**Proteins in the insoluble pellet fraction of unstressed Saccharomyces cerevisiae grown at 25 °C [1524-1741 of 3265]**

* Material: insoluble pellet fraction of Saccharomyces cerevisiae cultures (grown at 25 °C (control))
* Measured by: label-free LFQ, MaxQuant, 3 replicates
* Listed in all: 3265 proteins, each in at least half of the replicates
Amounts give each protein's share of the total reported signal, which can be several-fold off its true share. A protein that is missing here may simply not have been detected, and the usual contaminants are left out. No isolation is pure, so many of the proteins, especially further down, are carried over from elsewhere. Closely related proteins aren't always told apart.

Gene,Amount (ppm),Annotated in
PRC1,42,vacuole
ESS1,42,cytoplasm and nucleus
TOP1,42,nucleus and nucleolus
CIS3,41,secreted and cell wall
RTT107,41,nucleus
TAO3,41,
BUD4,41,bud neck
YCR016W,41,
GCD10,41,nucleus
RTG2,41,
RPN12,41,
GAL11,41,nucleus
PHO87,41,membrane
REI1,41,cytoplasm
YLR257W,41,cytoplasm
NIF3,41,mitochondrion
SEG1,41,cell membrane
MPD2,41,endoplasmic reticulum
BUD20,41,nucleus and cytoplasm
CDC37,40,cytoplasm
VMA10,40,vacuole
CPR3,40,mitochondrion
TPO3,40,cell membrane
YPP1,40,cytoplasmic granule and cell membrane
UFE1,40,endoplasmic reticulum
DJP1,40,cytoplasm
SRP14,40,cytoplasm and nucleus
SKY1,40,
RPL22B,40,cytoplasm
GRX4,40,
SAP190,40,cytoplasm
UBP15,40,cytoplasm and cytosol
YBR085C-A,40,cytoplasm and nucleus
CDC55,40,
CUE1,40,endoplasmic reticulum
STE13,40,vacuole
AUR1,40,Golgi
LCP5,40,nucleus and nucleolus
POM33,39,endoplasmic reticulum and nucleus
SYO1,39,cytoplasm and nucleus
NRD1,39,nucleus
NRP1,39,chromosome and nucleus
NBA1,39,bud neck and cytoplasm
VPS68,39,vacuole and mitochondrion
TFG1,39,nucleus
LDO45,39,endoplasmic reticulum and lipid droplet
FMP42,39,vacuole
YMR209C,39,membrane
HPT1,38,cytoplasm and nucleus
SEH1,38,nucleus and nuclear pore complex
TRM44,38,cytoplasm
PAC10,38,
LCB3,38,endoplasmic reticulum
CSG2,38,endoplasmic reticulum
PMT6,38,endoplasmic reticulum
TFB1,38,nucleus
OSH3,38,cytoplasm and endoplasmic reticulum
DUG2,38,cytoplasm and nucleus
PYC1,38,cytoplasm
EXG1,38,secreted and cell wall
ATF2,38,lipid droplet and endoplasmic reticulum
HEM1,38,mitochondrion
WWM1,38,cytoplasm and nucleus
SNU114,38,nucleus
MEF1,38,mitochondrion
CEG1,37,nucleus
ENT5,37,cytoplasm and endosome membrane
PEX19,37,cytoplasm and peroxisome
YHR127W,37,
YRB2,37,nucleus
GCD1,37,cytoplasm and cytosol
RSE1,37,nucleus
MGR3,37,mitochondrion
UTP25,37,nucleus and nucleolus
PEP3,37,vacuole
POR2,37,mitochondrion
KSP1,37,nucleus
BET1,37,Golgi and endoplasmic reticulum
SNF4,37,nucleus and cytoplasm
YMC2,37,mitochondrion
BAR1,37,secreted
YLR287C,37,cytoplasm
SIN4,37,nucleus
POM34,37,nucleus and nuclear pore complex
PAM16,37,mitochondrion
YJL068C,36,cytoplasm
TOS7,36,vacuole and cell membrane
YNL208W,36,mitochondrion
IMH1,36,cytoplasm and Golgi
UBR1,36,
CDC73,36,nucleus and nucleoplasm
RRP7,36,nucleus and nucleolus
EUG1,36,endoplasmic reticulum
TRM82,36,nucleus
RSR1,36,cell membrane
CNB1,36,
RCY1,36,cytoplasm and bud neck
CDC24,36,
SVP26,36,Golgi
CAP2,36,cytoplasm and cytoskeleton
RDL1,36,mitochondrion
SAM3,36,membrane and endoplasmic reticulum
PRE3,36,cytoplasm and nucleus
HDA2,36,nucleus
GGC1,36,mitochondrion
UBC4,36,
SFT2,36,Golgi
SOD2,35,mitochondrion
RIM2,35,mitochondrion
FAB1,35,vacuole and endosome membrane
VTC5,35,vacuole
YBR096W,35,
YBR287W,35,membrane
ROT2,35,endoplasmic reticulum
YEL043W,35,
JSN1,35,
CCA1,35,mitochondrion and cytoplasm
VNX1,35,vacuole
ARC15,35,cytoplasm and cytoskeleton
UTP23,35,mitochondrion and nucleus
LHP1,35,nucleus
RFC4,35,nucleus
LYS1,35,peroxisome
PIN4,34,cytoplasm
PUN1,34,cell membrane
YIP5,34,membrane
RDI1,34,cytoplasm
GPI11,34,endoplasmic reticulum
LAP3,34,cytoplasm and mitochondrion
SRP21,34,cytoplasm and nucleus
IRA1,34,cytoplasm
QCR10,34,mitochondrion
RMD9,34,mitochondrion
BUD27,34,cytoplasm
SCW4,34,secreted and cell wall
BUD23,33,cytoplasm and nucleus
TRE1,33,cell membrane
BEM1,33,cytoplasm and cytoskeleton
APL3,33,cell membrane and membrane
CCW14,33,secreted and cell wall
DIM1,33,cytoplasm and nucleus
PUT2,33,mitochondrion
RUD3,33,Golgi
RPB7,33,nucleus and cytoplasm
PSR1,33,cell membrane
MTR10,33,nucleus
PEX11,33,peroxisome
RIF1,33,nucleus and chromosome
HMF1,33,cytoplasm and nucleus
NSG1,33,endoplasmic reticulum
ORM1,33,endoplasmic reticulum
COX20,33,mitochondrion
DSL1,33,endoplasmic reticulum
YJL055W,33,
ITR2,33,cell membrane
YIP4,33,Golgi
SKG3,33,cytoplasm and bud neck
YTA7,33,chromosome and centromere
VPS5,33,cytoplasm and Golgi
LRP1,33,nucleus
SHP1,33,nucleus and cytoplasm
ARF3,33,Golgi
MRPL23,33,mitochondrion
FRE7,33,cell membrane
IRR1,33,nucleus and chromosome
TOS1,32,secreted and cell wall
SFC1,32,mitochondrion
LRO1,32,endoplasmic reticulum and nucleus
OXA1,32,mitochondrion
FPS1,32,membrane
CBF1,32,nucleus and mitochondrion
YGR283C,32,nucleus and nucleolus
SGV1,32,nucleus
AIM21,32,cytoplasm and cytoskeleton
EMC4,32,endoplasmic reticulum
CCP1,32,mitochondrion
DDI1,32,cytoplasm and cell membrane
SEC11,32,endoplasmic reticulum
NPT1,32,cytoplasm and nucleus
URA8,32,cytoplasm
CFT2,32,nucleus
ZTA1,32,
OTU1,32,cytoplasm and nucleus
MVP1,32,cytoplasm and endosome membrane
REB1,31,nucleus
MCA1,31,cytoplasm and nucleus
CYC1,31,mitochondrion
EFG1,31,nucleus and nucleolus
RGD1,31,cytoplasm
CMP2,31,
EXO84,31,cytoplasmic vesicle and secretory vesicle
SQT1,31,
MIL1,31,Golgi and early endosome membrane
APN1,31,nucleus
LIP1,31,endoplasmic reticulum
ABZ2,31,cytoplasm
SCH9,31,
HOM3,31,
YPT10,31,cell membrane and vesicle
VRP1,31,cytoplasm and cytoskeleton
SHO1,31,cell membrane and bud
SAM37,31,mitochondrion
YPD1,31,cytoplasm and nucleus
SBA1,30,
RIB4,30,mitochondrion
TLG2,30,Golgi and endosome membrane
TMA17,30,cytoplasm and nucleus
RNH70,30,nucleus
KTR7,30,membrane
RRT2,30,cytoplasm and endosome
FMP25,30,mitochondrion
PRE4,30,cytoplasm and nucleus
SEC39,30,endoplasmic reticulum
FIS1,30,mitochondrion
ALG5,30,endoplasmic reticulum
LSM7,30,nucleus and nucleolus
VMA16,30,vacuole
ICE2,30,endoplasmic reticulum